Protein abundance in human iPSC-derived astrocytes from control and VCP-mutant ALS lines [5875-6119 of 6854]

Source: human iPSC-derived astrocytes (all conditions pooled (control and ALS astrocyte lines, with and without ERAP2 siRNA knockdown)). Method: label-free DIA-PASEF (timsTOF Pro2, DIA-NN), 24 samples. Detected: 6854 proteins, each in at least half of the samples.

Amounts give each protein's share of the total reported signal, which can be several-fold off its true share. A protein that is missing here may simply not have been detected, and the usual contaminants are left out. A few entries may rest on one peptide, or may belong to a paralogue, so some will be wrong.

PIP4P2 – Type 2 phosphatidylinositol 4,5-bisphosphate 4-phosphatase [Q8N4L2]	15 ppm
SYF2 – Pre-mRNA-splicing factor SYF2 [O95926]	15 ppm
DGKQ – Diacylglycerol kinase theta [P52824]	15 ppm
TNFAIP2 – Tumor necrosis factor alpha-induced protein 2 [Q03169]	15 ppm
PLEKHG4B – Pleckstrin homology domain-containing family G member 4B [Q96PX9]	15 ppm
HIGD1A – HIG1 domain family member 1A, mitochondrial [Q9Y241]	15 ppm
RHOJ – Rho-related GTP-binding protein RhoJ [Q9H4E5]	15 ppm
GTF2E2 – Transcription initiation factor IIE subunit beta [P29084]	15 ppm
RPL36A – Large ribosomal subunit protein eL42 [P83881]	15 ppm
STK26 – Serine/threonine-protein kinase 26 [Q9P289]	15 ppm
DMXL1 – DmX-like protein 1 [Q9Y485]	15 ppm
PI15 – Peptidase inhibitor 15 [O43692]	15 ppm
PPHLN1 – Periphilin-1 [Q8NEY8]	15 ppm
GULP1 – PTB domain-containing engulfment adapter protein 1 [Q9UBP9]	15 ppm
ABCB8 – Mitochondrial potassium channel ATP-binding subunit [Q9NUT2]	15 ppm
ARHGAP32 – Rho GTPase-activating protein 32 [A7KAX9]	15 ppm
KRI1 – Protein KRI1 homolog [Q8N9T8]	15 ppm
C7orf25 – UPF0415 protein C7orf25 [Q9BPX7]	15 ppm
MEN1 – Menin [O00255]	15 ppm
POLR1F – DNA-directed RNA polymerase I subunit RPA43 [Q3B726]	15 ppm
ZMYND11 – Zinc finger MYND domain-containing protein 11 [Q15326]	15 ppm
MIX23 – Protein MIX23 [Q4VC31]	15 ppm
ZNF428 – Zinc finger protein 428 [Q96B54]	15 ppm
SLC2A6 – Solute carrier family 2, facilitated glucose transporter member 6 [Q9UGQ3]	15 ppm
NDUFC2 – NADH dehydrogenase [ubiquinone] 1 subunit C2 [O95298]	15 ppm
EP300 – Histone acetyltransferase p300 [Q09472]	15 ppm
TOMM40L – Mitochondrial import receptor subunit TOM40B [Q969M1]	15 ppm
AGO3 – Protein argonaute-3 [Q9H9G7]	15 ppm
ABCA1 – Phospholipid-transporting ATPase ABCA1 [O95477]	14 ppm
BAZ1A – Bromodomain adjacent to zinc finger domain protein 1A [Q9NRL2]	14 ppm
PHIP – PH-interacting protein [Q8WWQ0]	14 ppm
TBC1D20 – TBC1 domain family member 20 [Q96BZ9]	14 ppm
REPIN1 – DNA-binding protein REPIN1 [Q9BWE0]	14 ppm
C12orf29	14 ppm
OASL – 2'-5'-oligoadenylate synthase-like protein [Q15646]	14 ppm
TNK2 – Activated CDC42 kinase 1 [Q07912]	14 ppm
SYNDIG1 – Synapse differentiation-inducing gene protein 1 [Q9H7V2]	14 ppm
MBLAC2 – Acyl-coenzyme A thioesterase MBLAC2 [Q68D91]	14 ppm
SLX9 – Ribosome biogenesis protein SLX9 homolog [Q9NSI2]	14 ppm
PI16 – Peptidase inhibitor 16 [Q6UXB8]	14 ppm
CIZ1 – Cip1-interacting zinc finger protein [Q9ULV3]	14 ppm
PYGO2 – Pygopus homolog 2 [Q9BRQ0]	14 ppm
NTAQ1 – Protein N-terminal glutamine amidohydrolase [Q96HA8]	14 ppm
SH3BP2 – SH3 domain-binding protein 2 [P78314]	14 ppm
TRIR – Telomerase RNA component interacting RNase [Q9BQ61]	14 ppm
MAGI1 – Membrane-associated guanylate kinase, WW and PDZ domain-containing protein 1 [Q96QZ7]	14 ppm
NDST1 – Bifunctional heparan sulfate N-deacetylase/N-sulfotransferase 1 [P52848]	14 ppm
SNAP47 – Synaptosomal-associated protein 47 [Q5SQN1]	14 ppm
RPS4Y2 – Small ribosomal subunit protein eS4, Y isoform 2 [Q8TD47]	14 ppm
PARP12 – Protein mono-ADP-ribosyltransferase PARP12 [Q9H0J9]	14 ppm
UBL7 – Ubiquitin-like protein 7 [Q96S82]	14 ppm
MGME1 – Mitochondrial genome maintenance exonuclease 1 [Q9BQP7]	14 ppm
CWC22 – Pre-mRNA-splicing factor CWC22 homolog [Q9HCG8]	14 ppm
DCUN1D5 – DCN1-like protein 5 [Q9BTE7]	14 ppm
NPHP3 – Nephrocystin-3 [Q7Z494]	14 ppm
CLUAP1 – Clusterin-associated protein 1 [Q96AJ1]	14 ppm
CASKIN2 – Caskin-2 [Q8WXE0]	14 ppm
TTI2 – TELO2-interacting protein 2 [Q6NXR4]	14 ppm
DOK1 – Docking protein 1 [Q99704]	14 ppm
EEPD1 – Endonuclease/exonuclease/phosphatase family domain-containing protein 1 [Q7L9B9]	14 ppm
TFPI – Tissue factor pathway inhibitor [P10646]	14 ppm
DHX8 – ATP-dependent RNA helicase DHX8 [Q14562]	14 ppm
RBM45 – RNA-binding protein 45 [Q8IUH3]	14 ppm
HRH4 – Histamine H4 receptor [Q9H3N8]	14 ppm
MARK1 – Serine/threonine-protein kinase MARK1 [Q9P0L2]	14 ppm
CBLB – E3 ubiquitin-protein ligase CBL-B [Q13191]	14 ppm
KDM4A – Lysine-specific demethylase 4A [O75164]	14 ppm
NUDT2 – Bis(5'-nucleosyl)-tetraphosphatase [asymmetrical] [P50583]	14 ppm
SNX13 – Sorting nexin-13 [Q9Y5W8]	14 ppm
CCPG1 – Cell cycle progression protein 1 [Q9ULG6]	14 ppm
NUP42 – Nucleoporin NUP42 [O15504]	14 ppm
PARP2 – Poly [ADP-ribose] polymerase 2 [Q9UGN5]	14 ppm
PMEPA1 – Protein TMEPAI [Q969W9]	14 ppm
PRXL2B – Prostamide/prostaglandin F synthase [Q8TBF2]	14 ppm
GNA12 – Guanine nucleotide-binding protein subunit alpha-12 [Q03113]	14 ppm
MRAS – Ras-related protein M-Ras [O14807]	14 ppm
CCDC171 – Coiled-coil domain-containing protein 171 [Q6TFL3]	14 ppm
GAS2L1 – GAS2-like protein 1 [Q99501]	14 ppm
FLRT3 – Leucine-rich repeat transmembrane protein FLRT3 [Q9NZU0]	14 ppm
MKLN1 – Muskelin [Q9UL63]	14 ppm
FIG4 – Polyphosphoinositide phosphatase [Q92562]	14 ppm
GATB – Glutamyl-tRNA(Gln) amidotransferase subunit B, mitochondrial [O75879]	14 ppm
LDAF1 – Lipid droplet assembly factor 1 [Q96B96]	14 ppm
SIK3 – Serine/threonine-protein kinase SIK3 [Q9Y2K2]	14 ppm
C9orf64	14 ppm
ENOSF1 – Mitochondrial enolase superfamily member 1 [Q7L5Y1]	14 ppm
BCL9L – B-cell CLL/lymphoma 9-like protein [Q86UU0]	14 ppm
DCP1B – mRNA-decapping enzyme 1B [Q8IZD4]	14 ppm
RPF1 – Ribosome production factor 1 [Q9H9Y2]	14 ppm
ZFYVE27 – Protrudin [Q5T4F4]	14 ppm
ARHGAP18 – Rho GTPase-activating protein 18 [Q8N392]	14 ppm
KBTBD2 – Kelch repeat and BTB domain-containing protein 2 [Q8IY47]	14 ppm
IFT81 – Intraflagellar transport protein 81 homolog [Q8WYA0]	14 ppm
MKNK1 – MAP kinase-interacting serine/threonine-protein kinase 1 [Q9BUB5]	14 ppm
TIMD4 – T-cell immunoglobulin and mucin domain-containing protein 4 [Q96H15]	14 ppm
ARL10 – ADP-ribosylation factor-like protein 10 [Q8N8L6]	14 ppm
SUZ12 – Polycomb protein SUZ12 [Q15022]	14 ppm
MAPK8 – Mitogen-activated protein kinase 8 [P45983]	14 ppm
LAMA4 – Laminin subunit alpha-4 [Q16363]	14 ppm
NEMP1 – Nuclear envelope integral membrane protein 1 [O14524]	14 ppm
ENTPD5 – Nucleoside diphosphate phosphatase ENTPD5 [O75356]	14 ppm
SPPL2A – Signal peptide peptidase-like 2A [Q8TCT8]	14 ppm
TANGO6 – Transport and Golgi organization protein 6 homolog [Q9C0B7]	14 ppm
CHM – Rab proteins geranylgeranyltransferase component A 1 [P24386]	14 ppm
NR2F2 – COUP transcription factor 2 [P24468]	14 ppm
SLC35E1 – Solute carrier family 35 member E1 [Q96K37]	14 ppm
CTSO – Cathepsin O [P43234]	14 ppm
NR2F1 – COUP transcription factor 1 [P10589]	14 ppm
NKTR – NK-tumor recognition protein [P30414]	14 ppm
CACUL1 – CDK2-associated and cullin domain-containing protein 1 [Q86Y37]	14 ppm
TMSB4X – Thymosin beta-4 [P62328]	14 ppm
AGTPBP1 – Cytosolic carboxypeptidase 1 [Q9UPW5]	14 ppm
GPATCH8 – G patch domain-containing protein 8 [Q9UKJ3]	14 ppm
HMGN1 – Non-histone chromosomal protein HMG-14 [P05114]	14 ppm
RBKS – Ribokinase [Q9H477]	14 ppm
DOCK4 – Dedicator of cytokinesis protein 4 [Q8N1I0]	14 ppm
TLK1 – Serine/threonine-protein kinase tousled-like 1 [Q9UKI8]	14 ppm
PDE3A – cGMP-inhibited 3',5'-cyclic phosphodiesterase 3A [Q14432]	14 ppm
UTP15 – U3 small nucleolar RNA-associated protein 15 homolog [Q8TED0]	14 ppm
SLC43A2 – Large neutral amino acids transporter small subunit 4 [Q8N370]	14 ppm
WRN – Bifunctional 3'-5' exonuclease/ATP-dependent helicase WRN [Q14191]	14 ppm
MTPAP – Poly(A) RNA polymerase, mitochondrial [Q9NVV4]	14 ppm
FHIP1B – FHF complex subunit HOOK-interacting protein 1B [Q8N612]	14 ppm
CD99L2 – CD99 antigen-like protein 2 [Q8TCZ2]	14 ppm
SENP8 – Sentrin-specific protease 8 [Q96LD8]	14 ppm
MED22 – Mediator of RNA polymerase II transcription subunit 22 [Q15528]	14 ppm
KDM1B – Lysine-specific histone demethylase 2 [Q8NB78]	14 ppm
JCAD – Junctional cadherin 5-associated protein [Q9P266]	13 ppm
BLOC1S2 – Biogenesis of lysosome-related organelles complex 1 subunit 2 [Q6QNY1]	13 ppm
EXT1 – Exostosin-1 [Q16394]	13 ppm
PBK – Lymphokine-activated killer T-cell-originated protein kinase [Q96KB5]	13 ppm
AURKAIP1 – Small ribosomal subunit protein mS38 [Q9NWT8]	13 ppm
SGSM3 – Small G protein signaling modulator 3 [Q96HU1]	13 ppm
WASF3 – Actin-binding protein WASF3 [Q9UPY6]	13 ppm
SERPINE2 – Glia-derived nexin [P07093]	13 ppm
CUSTOS – Protein CUSTOS [Q96C57]	13 ppm
RNASEL – 2-5A-dependent ribonuclease [Q05823]	13 ppm
FKBPL – FK506-binding protein-like [Q9UIM3]	13 ppm
DYNLT2B – Dynein light chain Tctex-type protein 2B [Q8WW35]	13 ppm
IREB2 – Iron-responsive element-binding protein 2 [P48200]	13 ppm
NUDT4B – Diphosphoinositol polyphosphate phosphohydrolase NUDT4B [A0A024RBG1]	13 ppm
DENND4B – DENN domain-containing protein 4B [O75064]	13 ppm
NFRKB – Nuclear factor related to kappa-B-binding protein [Q6P4R8]	13 ppm
TRAM2 – Translocating chain-associated membrane protein 2 [Q15035]	13 ppm
GTPBP10 – GTP-binding protein 10 [A4D1E9]	13 ppm
PPM1E – Protein phosphatase 1E [Q8WY54]	13 ppm
INO80E – INO80 complex subunit E [Q8NBZ0]	13 ppm
MTMR12 – Myotubularin-related protein 12 [Q9C0I1]	13 ppm
LIPE – Hormone-sensitive lipase [Q05469]	13 ppm
CFAP97 – Cilia- and flagella-associated protein 97 [Q9P2B7]	13 ppm
RPAP2 – Putative RNA polymerase II subunit B1 CTD phosphatase RPAP2 [Q8IXW5]	13 ppm
APIP – Methylthioribulose-1-phosphate dehydratase [Q96GX9]	13 ppm
FNBP4 – Formin-binding protein 4 [Q8N3X1]	13 ppm
TTC7B – Tetratricopeptide repeat protein 7B [Q86TV6]	13 ppm
PHETA1 – Sesquipedalian-1 [Q8N4B1]	13 ppm
BECN1 – Beclin-1 [Q14457]	13 ppm
NACC1 – Nucleus accumbens-associated protein 1 [Q96RE7]	13 ppm
TSKU – Tsukushi [Q8WUA8]	13 ppm
DHRS11 – Dehydrogenase/reductase SDR family member 11 [Q6UWP2]	13 ppm
PEAK1 – Inactive tyrosine-protein kinase PEAK1 [Q9H792]	13 ppm
HIF1AN – Hypoxia-inducible factor 1-alpha inhibitor [Q9NWT6]	13 ppm
MADD – MAP kinase-activating death domain protein [Q8WXG6]	13 ppm
TMEM209 – Transmembrane protein 209 [Q96SK2]	13 ppm
SLC15A4 – Solute carrier family 15 member 4 [Q8N697]	13 ppm
ZFAND1 – AN1-type zinc finger protein 1 [Q8TCF1]	13 ppm
FPGT – Fucose-1-phosphate guanylyltransferase [O14772]	13 ppm
PDSS2 – All trans-polyprenyl-diphosphate synthase PDSS2 [Q86YH6]	13 ppm
NEGR1 – Neuronal growth regulator 1 [Q7Z3B1]	13 ppm
NUAK1 – NUAK family SNF1-like kinase 1 [O60285]	13 ppm
C1orf122 – Uncharacterized protein C1orf122 [Q6ZSJ8]	13 ppm
SALL1 – Sal-like protein 1 [Q9NSC2]	13 ppm
THBS2 – Thrombospondin-2 [P35442]	13 ppm
RGMA – Repulsive guidance molecule A [Q96B86]	13 ppm
CD63 – CD63 antigen [P08962]	13 ppm
PRMT2 – Protein arginine N-methyltransferase 2 [P55345]	13 ppm
SMARCD3 – SWI/SNF-related matrix-associated actin-dependent regulator of chromatin subfamily D member 3 [Q6STE5]	13 ppm
GPAT3 – Glycerol-3-phosphate acyltransferase 3 [Q53EU6]	13 ppm
MAGEC1 – Melanoma-associated antigen C1 [O60732]	13 ppm
TMEM128 – Transmembrane protein 128 [Q5BJH2]	13 ppm
CTSH – Pro-cathepsin H [P09668]	13 ppm
TEX261 – Protein TEX261 [Q6UWH6]	13 ppm
ABL2 – Tyrosine-protein kinase ABL2 [P42684]	13 ppm
MCUB – Calcium uniporter regulatory subunit MCUb, mitochondrial [Q9NWR8]	13 ppm
DPP8 – Dipeptidyl peptidase 8 [Q6V1X1]	13 ppm
MED27 – Mediator of RNA polymerase II transcription subunit 27 [Q6P2C8]	13 ppm
TBC1D4 – TBC1 domain family member 4 [O60343]	13 ppm
PLIN2 – Perilipin-2 [Q99541]	13 ppm
ERCC4 – DNA repair endonuclease XPF [Q92889]	13 ppm
RSL24D1 – Probable ribosome biogenesis protein RLP24 [Q9UHA3]	13 ppm
UBXN2A – UBX domain-containing protein 2A [P68543]	13 ppm
PEX3 – Peroxisomal biogenesis factor 3 [P56589]	13 ppm
ROGDI – Protein rogdi homolog [Q9GZN7]	13 ppm
ALDH3B1 – Aldehyde dehydrogenase family 3 member B1 [P43353]	13 ppm
ZGPAT – Zinc finger CCCH-type with G patch domain-containing protein [Q8N5A5]	13 ppm
CD9 – CD9 antigen [P21926]	13 ppm
FABP3 – Fatty acid-binding protein, heart [P05413]	13 ppm
CYP2U1 – Cytochrome P450 2U1 [Q7Z449]	13 ppm
FMC1 – Protein FMC1 homolog [Q96HJ9]	13 ppm
ARRB1 – Beta-arrestin-1 [P49407]	13 ppm
TCF20 – Transcription factor 20 [Q9UGU0]	13 ppm
DENND6A – Protein DENND6A [Q8IWF6]	13 ppm
EIF2AK3 – Eukaryotic translation initiation factor 2-alpha kinase 3 [Q9NZJ5]	13 ppm
HDAC7 – Histone deacetylase 7 [Q8WUI4]	13 ppm
MEX3D – RNA-binding protein MEX3D [Q86XN8]	13 ppm
DOCK11 – Dedicator of cytokinesis protein 11 [Q5JSL3]	13 ppm
YAE1 – Protein YAE1 homolog [Q9NRH1]	13 ppm
PLXDC2 – Plexin domain-containing protein 2 [Q6UX71]	13 ppm
MEIS2 – Homeobox protein Meis2 [O14770]	13 ppm
NDN – Necdin [Q99608]	13 ppm
MTFP1 – Mitochondrial fission process protein 1 [Q9UDX5]	13 ppm
ENGASE – Cytosolic endo-beta-N-acetylglucosaminidase [Q8NFI3]	13 ppm
NEURL3 – E3 ubiquitin-protein ligase NEURL3 [Q96EH8]	13 ppm
ZER1 – Protein zer-1 homolog [Q7Z7L7]	13 ppm
ABCD4 – Lysosomal cobalamin transporter ABCD4 [O14678]	13 ppm
SETDB1 – Histone-lysine N-methyltransferase SETDB1 [Q15047]	13 ppm
MTHFR – Methylenetetrahydrofolate reductase (NADPH) [P42898]	13 ppm
PRPF40B – Pre-mRNA-processing factor 40 homolog B [Q6NWY9]	13 ppm
HID1 – Protein HID1 [Q8IV36]	13 ppm
AP1G2 – AP-1 complex subunit gamma-like 2 [O75843]	13 ppm
SLC39A14 – Metal cation symporter ZIP14 [Q15043]	13 ppm
APBB2 – Amyloid beta precursor protein binding family B member 2 [Q92870]	13 ppm
PPIL2 – RING-type E3 ubiquitin-protein ligase PPIL2 [Q13356]	13 ppm
MLF1 – Myeloid leukemia factor 1 [P58340]	13 ppm
MGMT – Methylated-DNA--protein-cysteine methyltransferase [P16455]	13 ppm
POLR3A – DNA-directed RNA polymerase III subunit RPC1 [O14802]	13 ppm
ITPKC – Inositol-trisphosphate 3-kinase C [Q96DU7]	13 ppm
NDUFAF5 – Arginine-hydroxylase NDUFAF5, mitochondrial [Q5TEU4]	13 ppm
TOP3B – DNA topoisomerase 3-beta-1 [O95985]	13 ppm
WNK3 – Serine/threonine-protein kinase WNK3 [Q9BYP7]	13 ppm
NACAD – NAC-alpha domain-containing protein 1 [O15069]	13 ppm
TRAF6 – TNF receptor-associated factor 6 [Q9Y4K3]	13 ppm
ASB3 – Ankyrin repeat and SOCS box protein 3 [Q9Y575]	13 ppm
ANKRD40 – Ankyrin repeat domain-containing protein 40 [Q6AI12]	13 ppm
PCBD2 – Pterin-4-alpha-carbinolamine dehydratase 2 [Q9H0N5]	12 ppm
ADARB1 – Double-stranded RNA-specific editase 1 [P78563]	12 ppm
TMEM169 – Transmembrane protein 169 [Q96HH4]	12 ppm
ZNF318 – Zinc finger protein 318 [Q5VUA4]	12 ppm
CDS2 – Phosphatidate cytidylyltransferase 2 [O95674]	12 ppm
PTOV1 – Prostate tumor-overexpressed gene 1 protein [Q86YD1]	12 ppm
CDK7 – Cyclin-dependent kinase 7 [P50613]	12 ppm
SCAF11 – Protein SCAF11 [Q99590]	12 ppm
SIN3B – Paired amphipathic helix protein Sin3b [O75182]	12 ppm
LYPD1 – Ly6/PLAUR domain-containing protein 1 [Q8N2G4]	12 ppm
ATP11C – Phospholipid-transporting ATPase IG [Q8NB49]	12 ppm
MPHOSPH8 – M-phase phosphoprotein 8 [Q99549]	12 ppm